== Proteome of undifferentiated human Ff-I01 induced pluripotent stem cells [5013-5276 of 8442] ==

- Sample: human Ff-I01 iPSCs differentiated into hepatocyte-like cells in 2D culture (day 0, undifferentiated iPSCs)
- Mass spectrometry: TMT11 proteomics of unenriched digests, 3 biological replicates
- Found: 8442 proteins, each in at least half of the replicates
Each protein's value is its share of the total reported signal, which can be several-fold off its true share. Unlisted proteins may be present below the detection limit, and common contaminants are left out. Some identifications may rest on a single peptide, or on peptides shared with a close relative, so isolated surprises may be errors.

5013. HVCN1 Voltage-gated hydrogen channel 1; 11 ppm
5014. MLST8 Target of rapamycin complex subunit LST8; 11 ppm
5015. ITPR3 Inositol 1,4,5-trisphosphate-gated calcium channel ITPR3; 11 ppm
5016. MED8 Mediator of RNA polymerase II transcription subunit 8; 11 ppm
5017. GLIPR2 Golgi-associated plant pathogenesis-related protein 1; 11 ppm
5018. STX17 Syntaxin-17; 11 ppm
5019. HRAS GTPase HRas; 11 ppm
5020. NHSL3 NHS-like protein 3; 11 ppm
5021. MLLT1 Protein ENL; 11 ppm
5022. ZCRB1 Zinc finger CCHC-type and RNA-binding motif-containing protein 1; 11 ppm
5023. PRR5-ARHGAP8 Rho GTPase-activating protein 8; 11 ppm
5024. CHMP6 Charged multivesicular body protein 6; 11 ppm
5025. SNAPIN SNARE-associated protein Snapin; 11 ppm
5026. PALM3 Paralemmin-3; 11 ppm
5027. DCTN6 Dynactin subunit 6; 11 ppm
5028. LONP2 Lon protease homolog 2, peroxisomal; 11 ppm
5029. WDCP WD repeat and coiled-coil-containing protein; 11 ppm
5030. VAMP3 Vesicle-associated membrane protein 3; 11 ppm
5031. ALF Stonin-1; 11 ppm
5032. SLC27A2 Long-chain fatty acid transport protein 2; 11 ppm
5033. TXNIP Thioredoxin-interacting protein; 11 ppm
5034. DYM Dymeclin; 11 ppm
5035. C17orf75 Protein Njmu-R1; 11 ppm
5036. TAF1C TATA box-binding protein-associated factor RNA polymerase I subunit C; 11 ppm
5037. GIT2 ARF GTPase-activating protein GIT2; 11 ppm
5038. WDFY2 WD repeat and FYVE domain-containing protein 2; 11 ppm
5039. DENND1A DENN domain-containing protein 1A; 11 ppm
5040. OSGEPL1 tRNA N6-adenosine threonylcarbamoyltransferase, mitochondrial; 11 ppm
5041. TSEN15 tRNA-splicing endonuclease subunit Sen15; 11 ppm
5042. ITPKC Inositol-trisphosphate 3-kinase C; 11 ppm
5043. FHIP1B FHF complex subunit HOOK-interacting protein 1B; 11 ppm
5044. VPS8 Vacuolar protein sorting-associated protein 8 homolog; 11 ppm
5045. SLC35B2 Adenosine 3'-phospho 5'-phosphosulfate transporter 1; 11 ppm
5046. AKR1C1 Aldo-keto reductase family 1 member C1; 11 ppm
5047. MAP7D3 MAP7 domain-containing protein 3; 11 ppm
5048. OVCA2 Esterase OVCA2; 11 ppm
5049. GPALPP1 GPALPP motifs-containing protein 1; 11 ppm
5050. TEAD3 Transcriptional enhancer factor TEF-5; 11 ppm
5051. KDSR 3-ketodihydrosphingosine reductase; 11 ppm
5052. TSPAN10 Tetraspanin-10; 11 ppm
5053. S100A16 Protein S100-A16; 11 ppm
5054. CD200 OX-2 membrane glycoprotein; 11 ppm
5055. ZNF8 Zinc finger protein 8; 11 ppm
5056. RANBP10 Ran-binding protein 10; 11 ppm
5057. MT-ATP6 ATP synthase F(0) complex subunit a; 11 ppm
5058. RAPGEF2 Rap guanine nucleotide exchange factor 2; 11 ppm
5059. ACOT8 Acyl-coenzyme A thioesterase 8; 11 ppm
5060. ARL8B ADP-ribosylation factor-like protein 8B; 11 ppm
5061. ANXA4 Annexin A4; 11 ppm
5062. PCTP Phosphatidylcholine transfer protein; 11 ppm
5063. MSMO1 Methylsterol monooxygenase 1; 11 ppm
5064. MYORG Myogenesis-regulating glycosidase; 11 ppm
5065. RCHY1 RING finger and CHY zinc finger domain-containing protein 1; 11 ppm
5066. REEP5 Receptor expression-enhancing protein 5; 11 ppm
5067. USP3 Ubiquitin carboxyl-terminal hydrolase; 11 ppm
5068. PAGR1 PAXIP1-associated glutamate-rich protein 1; 11 ppm
5069. PRPF40B Pre-mRNA-processing factor 40 homolog B; 11 ppm
5070. ALG6 Dolichyl pyrophosphate Man9GlcNAc2 alpha-1,3-glucosyltransferase; 11 ppm
5071. EGLN1 Egl nine homolog 1; 11 ppm
5072. PAN2 PAN2-PAN3 deadenylation complex catalytic subunit PAN2; 11 ppm
5073. ORC6 Origin recognition complex subunit 6; 11 ppm
5074. MAPK8IP3 C-Jun-amino-terminal kinase-interacting protein 3; 11 ppm
5075. ABCB6 ATP-binding cassette sub-family B member 6; 11 ppm
5076. INPP5K Inositol polyphosphate 5-phosphatase K; 11 ppm
5077. PTS 6-pyruvoyl tetrahydrobiopterin synthase; 11 ppm
5078. LRRC42 Leucine-rich repeat-containing protein 42; 11 ppm
5079. TADA1 Transcriptional adapter 1; 10 ppm
5080. VLDLR Very low-density lipoprotein receptor; 10 ppm
5081. KCTD5 BTB/POZ domain-containing protein KCTD5; 10 ppm
5082. TMEFF1 Tomoregulin-1; 10 ppm
5083. PREX1 Phosphatidylinositol 3,4,5-trisphosphate-dependent Rac exchanger 1 protein; 10 ppm
5084. RILPL1 RILP-like protein 1; 10 ppm
5085. TRAF4 TNF receptor-associated factor 4; 10 ppm
5086. BCAS3 BCAS3 microtubule associated cell migration factor; 10 ppm
5087. ZNF592 Zinc finger protein 592; 10 ppm
5088. NRBF2 Nuclear receptor-binding factor 2; 10 ppm
5089. POLG2 DNA polymerase subunit gamma-2; 10 ppm
5090. GPAT4 Glycerol-3-phosphate acyltransferase 4; 10 ppm
5091. GABPB1 GA-binding protein subunit beta-1; 10 ppm
5092. OIP5 Protein Mis18-beta; 10 ppm
5093. VPS26B Vacuolar protein sorting-associated protein 26B; 10 ppm
5094. CA14 Carbonic anhydrase 14; 10 ppm
5095. C19orf47 Uncharacterized protein C19orf47; 10 ppm
5096. MTMR12 Myotubularin-related protein 12; 10 ppm
5097. KIRREL1 Kin of IRRE-like protein 1; 10 ppm
5098. CBR3 Carbonyl reductase [NADPH] 3; 10 ppm
5099. C2orf76 UPF0538 protein C2orf76; 10 ppm
5100. ARL15 ADP-ribosylation factor-like protein 15; 10 ppm
5101. DDB2 DNA damage-binding protein 2; 10 ppm
5102. TSPAN13 Tetraspanin-13; 10 ppm
5103. RAB11FIP5 Rab11 family-interacting protein 5; 10 ppm
5104. AHNAK2 Protein AHNAK2; 10 ppm
5105. ZFYVE26 Zinc finger FYVE domain-containing protein 26; 10 ppm
5106. COQ8A Atypical kinase COQ8A, mitochondrial; 10 ppm
5107. SELS Selenoprotein S; 10 ppm
5108. MAPK9 Mitogen-activated protein kinase 9; 10 ppm
5109. CIAO2A Cytosolic iron-sulfur assembly component 2A; 10 ppm
5110. KIAA1143 Uncharacterized protein KIAA1143; 10 ppm
5111. PRKCZ Protein kinase C zeta type; 10 ppm
5112. ELP6 Elongator complex protein 6; 10 ppm
5113. FSAF1 40S small subunit processome assembly factor 1; 10 ppm
5114. TJP3 Tight junction protein ZO-3; 10 ppm
5115. GSTA1 Glutathione S-transferase A1; 10 ppm
5116. TBC1D10B TBC1 domain family member 10B; 10 ppm
5117. HPN Serine protease hepsin; 10 ppm
5118. DLG3 Disks large homolog 3; 10 ppm
5119. EI24 Etoposide-induced protein 2.4 homolog; 10 ppm
5120. TOMM7 Mitochondrial import receptor subunit TOM7 homolog; 10 ppm
5121. RSPRY1 RING finger and SPRY domain-containing protein 1; 10 ppm
5122. HAUS2 HAUS augmin-like complex subunit 2; 10 ppm
5123. RAD18 E3 ubiquitin-protein ligase RAD18; 10 ppm
5124. TTC28 Tetratricopeptide repeat protein 28; 10 ppm
5125. CACUL1 CDK2-associated and cullin domain-containing protein 1; 10 ppm
5126. ATP5IF1 ATPase inhibitor, mitochondrial; 10 ppm
5127. MED9 Mediator of RNA polymerase II transcription subunit 9; 10 ppm
5128. APBB1 Amyloid beta precursor protein binding family B member 1; 10 ppm
5129. GMEB2 Glucocorticoid modulatory element-binding protein 2; 10 ppm
5130. UGT3A1 UDP-glucuronosyltransferase 3A1; 10 ppm
5131. MICU2 Calcium uptake protein 2, mitochondrial; 10 ppm
5132. PLEKHA8 Pleckstrin homology domain-containing family A member 8; 10 ppm
5133. AUP1 Lipid droplet-regulating VLDL assembly factor AUP1; 10 ppm
5134. MYLK Myosin light chain kinase, smooth muscle; 10 ppm
5135. NDUFC1 NADH dehydrogenase [ubiquinone] 1 subunit C1, mitochondrial; 10 ppm
5136. MBD1 Methyl-CpG-binding domain protein 1; 10 ppm
5137. PAN3 PAN2-PAN3 deadenylation complex subunit PAN3; 10 ppm
5138. EMC4 ER membrane protein complex subunit 4; 10 ppm
5139. UBE2F NEDD8-conjugating enzyme UBE2F; 10 ppm
5140. COX15 Heme A synthase COX15; 10 ppm
5141. CNIH4 Protein cornichon homolog 4; 10 ppm
5142. AP1S2 AP-1 complex subunit sigma-2; 10 ppm
5143. RAD51AP1 RAD51-associated protein 1; 9.9 ppm
5144. TTC13 Tetratricopeptide repeat protein 13; 9.9 ppm
5145. PI4K2B Phosphatidylinositol 4-kinase type 2-beta; 9.9 ppm
5146. DDRGK1 DDRGK domain-containing protein 1; 9.9 ppm
5147. NKTR NK-tumor recognition protein; 9.9 ppm
5148. LAMP2 Lysosome-associated membrane glycoprotein 2; 9.9 ppm
5149. TUBAL3 Tubulin alpha chain-like 3; 9.9 ppm
5150. ZNF787 Zinc finger protein 787; 9.9 ppm
5151. FMO1 Flavin-containing monooxygenase 1; 9.9 ppm
5152. EPM2AIP1 EPM2A-interacting protein 1; 9.9 ppm
5153. ADSS1 Adenylosuccinate synthetase isozyme 1; 9.9 ppm
5154. KLHL20 Kelch-like protein 20; 9.9 ppm
5155. SHPRH E3 ubiquitin-protein ligase SHPRH; 9.9 ppm
5156. ARG2 Arginase-2, mitochondrial; 9.9 ppm
5157. POMK Protein O-mannose kinase; 9.9 ppm
5158. CMC4 Cx9C motif-containing protein 4; 9.8 ppm
5159. RAB27A Ras-related protein Rab-27A; 9.8 ppm
5160. MOSPD2 Motile sperm domain-containing protein 2; 9.8 ppm
5161. RNF126 E3 ubiquitin-protein ligase RNF126; 9.8 ppm
5162. FTCD Formimidoyltransferase-cyclodeaminase; 9.8 ppm
5163. EYA3 Protein phosphatase EYA3; 9.8 ppm
5164. POLR2J1 DNA-directed RNA polymerase II subunit RPB11-a; 9.8 ppm
5165. ARFRP1 ADP-ribosylation factor-related protein 1; 9.8 ppm
5166. CDC42EP2 Cdc42 effector protein 2; 9.8 ppm
5167. PTK2B Protein-tyrosine kinase 2-beta; 9.8 ppm
5168. MED21 Mediator of RNA polymerase II transcription subunit 21; 9.8 ppm
5169. PIGO GPI ethanolamine phosphate transferase 3, catalytic subunit; 9.7 ppm
5170. LMTK2 Serine/threonine-protein kinase LMTK2; 9.7 ppm
5171. ZFYVE16 Zinc finger FYVE domain-containing protein 16; 9.7 ppm
5172. JADE3 Protein Jade-3; 9.7 ppm
5173. COMMD4 COMM domain-containing protein 4; 9.7 ppm
5174. WDR83 WD repeat domain-containing protein 83; 9.7 ppm
5175. TYW3 tRNA wybutosine-synthesizing protein 3 homolog; 9.7 ppm
5176. ZNF579 Zinc finger protein 579; 9.7 ppm
5177. NTHL1 Endonuclease III-like protein 1; 9.7 ppm
5178. ARSE Arylsulfatase E; 9.7 ppm
5179. CCDC85C Coiled-coil domain-containing protein 85C; 9.7 ppm
5180. MIF4GD MIF4G domain-containing protein; 9.7 ppm
5181. RANBP6 Ran-binding protein 6; 9.7 ppm
5182. DPH6 Diphthine--ammonia ligase; 9.7 ppm
5183. ZNF428 Zinc finger protein 428; 9.7 ppm
5184. ENDOG Endonuclease G, mitochondrial; 9.7 ppm
5185. SS18L2 SS18-like protein 2; 9.7 ppm
5186. CACNA2D1 Voltage-dependent calcium channel subunit alpha-2/delta-1; 9.7 ppm
5187. PATL1 Protein PAT1 homolog 1; 9.6 ppm
5188. TXNL4A Thioredoxin-like protein 4A; 9.6 ppm
5189. ATG101 Autophagy-related protein 101; 9.6 ppm
5190. STK35 Serine/threonine-protein kinase 35; 9.6 ppm
5191. CMC2 COX assembly mitochondrial protein 2 homolog; 9.6 ppm
5192. MED25 Mediator of RNA polymerase II transcription subunit 25; 9.6 ppm
5193. SC5D Lathosterol oxidase; 9.6 ppm
5194. PJA2 E3 ubiquitin-protein ligase Praja-2; 9.6 ppm
5195. PHRF1 PHD and RING finger domain-containing protein 1; 9.6 ppm
5196. TRPT1 tRNA 2'-phosphotransferase 1; 9.6 ppm
5197. ARL5B ADP-ribosylation factor-like protein 5B; 9.6 ppm
5198. PARP2 Poly [ADP-ribose] polymerase; 9.6 ppm
5199. SEZ6L2 Seizure 6-like protein 2; 9.6 ppm
5200. RALB Ras-related protein Ral-B; 9.6 ppm
5201. RUFY2 RUN and FYVE domain-containing protein 2; 9.5 ppm
5202. MINDY3 Ubiquitin carboxyl-terminal hydrolase MINDY-3; 9.5 ppm
5203. WASF1 Actin-binding protein WASF1; 9.5 ppm
5204. ZNF292 Zinc finger protein 292; 9.5 ppm
5205. DPP4 Dipeptidyl peptidase 4; 9.5 ppm
5206. OSTM1 Osteopetrosis-associated transmembrane protein 1; 9.5 ppm
5207. SLC7A6OS Probable RNA polymerase II nuclear localization protein SLC7A6OS; 9.5 ppm
5208. RANBP17 Ran-binding protein 17; 9.5 ppm
5209. RNF220 E3 ubiquitin-protein ligase RNF220; 9.5 ppm
5210. RAD17 Cell cycle checkpoint protein RAD17; 9.5 ppm
5211. FAM151A Protein FAM151A; 9.5 ppm
5212. SUSD2 Sushi domain-containing protein 2; 9.5 ppm
5213. LGR4 Leucine-rich repeat-containing G-protein coupled receptor 4; 9.5 ppm
5214. SPR Sepiapterin reductase; 9.5 ppm
5215. NAA38 N-alpha-acetyltransferase 38, NatC auxiliary subunit; 9.5 ppm
5216. MMP15 Matrix metalloproteinase-15; 9.5 ppm
5217. C1orf50 Uncharacterized protein C1orf50; 9.4 ppm
5218. SERPING1 Plasma protease C1 inhibitor; 9.4 ppm
5219. CHURC1-FNTB Protein farnesyltransferase subunit beta; 9.4 ppm
5220. WBP4 WW domain-binding protein 4; 9.4 ppm
5221. FAM171A2 Protein FAM171A2; 9.4 ppm
5222. RSBN1 Lysine-specific demethylase 9; 9.4 ppm
5223. USP34 Ubiquitin carboxyl-terminal hydrolase 34; 9.4 ppm
5224. ZC3H7A Zinc finger CCCH domain-containing protein 7A; 9.4 ppm
5225. PEX3 Peroxisomal biogenesis factor 3; 9.4 ppm
5226. ARID4A AT-rich interactive domain-containing protein 4A; 9.4 ppm
5227. NXT1 NTF2-related export protein 1; 9.4 ppm
5228. TEX264 Testis-expressed protein 264; 9.4 ppm
5229. CCDC59 Thyroid transcription factor 1-associated protein 26; 9.3 ppm
5230. PHF8 Histone lysine demethylase PHF8; 9.3 ppm
5231. FAM210A Protein FAM210A; 9.3 ppm
5232. THEM4 Acyl-coenzyme A thioesterase THEM4; 9.3 ppm
5233. ATP9A Probable phospholipid-transporting ATPase IIA; 9.3 ppm
5234. GNB1L Guanine nucleotide-binding protein subunit beta-like protein 1; 9.3 ppm
5235. HTRA2 Serine protease HTRA2, mitochondrial; 9.3 ppm
5236. PRKCQ Protein kinase C theta type; 9.3 ppm
5237. SUN2 SUN domain-containing protein 2; 9.3 ppm
5238. KATNB1 Katanin p80 WD40 repeat-containing subunit B1; 9.3 ppm
5239. BCL7A B-cell CLL/lymphoma 7 protein family member A; 9.3 ppm
5240. MTF2 Metal-response element-binding transcription factor 2; 9.3 ppm
5241. ARL14EP ARL14 effector protein; 9.3 ppm
5242. TMEM55A Type 2 phosphatidylinositol 4,5-bisphosphate 4-phosphatase; 9.3 ppm
5243. IFT22 Intraflagellar transport protein 22 homolog; 9.3 ppm
5244. VKORC1 Vitamin K epoxide reductase complex subunit 1; 9.3 ppm
5245. MAOB Amine oxidase [flavin-containing] B; 9.3 ppm
5246. BCL2L12 Bcl-2-like protein 12; 9.3 ppm
5247. MAU2 MAU2 chromatid cohesion factor homolog; 9.3 ppm
5248. TMEM109 Voltage-gated monoatomic cation channel TMEM109; 9.2 ppm
5249. ARNT Aryl hydrocarbon receptor nuclear translocator; 9.2 ppm
5250. MTMR3 Phosphatidylinositol-3,5-bisphosphate 3-phosphatase MTMR3; 9.2 ppm
5251. ADARB1 Double-stranded RNA-specific editase 1; 9.2 ppm
5252. GGT7 Glutathione hydrolase 7; 9.2 ppm
5253. INA Alpha-internexin; 9.2 ppm
5254. GSTCD Glutathione S-transferase C-terminal domain-containing protein; 9.2 ppm
5255. MED30 Mediator of RNA polymerase II transcription subunit 30; 9.2 ppm
5256. NEK6 Serine/threonine-protein kinase Nek6; 9.2 ppm
5257. MEN1 Menin; 9.2 ppm
5258. CHM Rab proteins geranylgeranyltransferase component A 1; 9.2 ppm
5259. PFKFB4 6-phosphofructo-2-kinase/fructose-2,6-bisphosphatase 4; 9.2 ppm
5260. ERCC5 DNA excision repair protein ERCC-5; 9.2 ppm
5261. SNX30 Sorting nexin-30; 9.2 ppm
5262. IP6K1 Inositol hexakisphosphate kinase 1; 9.2 ppm
5263. CALCOCO1 Calcium-binding and coiled-coil domain-containing protein 1; 9.1 ppm
5264. ANAPC2 Anaphase-promoting complex subunit 2; 9.1 ppm
5265. KHNYN Protein KHNYN; 9.1 ppm
5266. BLOC1S5 Biogenesis of lysosome-related organelles complex 1 subunit 5; 9.1 ppm
5267. ZNF611 Zinc finger protein 611; 9.1 ppm
5268. FAM32A Protein FAM32A; 9.1 ppm
5269. PDZK1 Na(+)/H(+) exchange regulatory cofactor NHE-RF3; 9.1 ppm
5270. GPN3 GPN-loop GTPase 3; 9.1 ppm
5271. MAN2B2 Alpha-mannosidase; 9.1 ppm
5272. TRIM59 Tripartite motif-containing protein 59; 9.1 ppm
5273. YIPF1 Protein YIPF; 9.1 ppm
5274. RNF31 E3 ubiquitin-protein ligase RNF31; 9.1 ppm
5275. TNRC6B Trinucleotide repeat-containing gene 6B protein; 9.1 ppm
5276. KATNAL1 Katanin p60 ATPase-containing subunit A-like 1; 9.1 ppm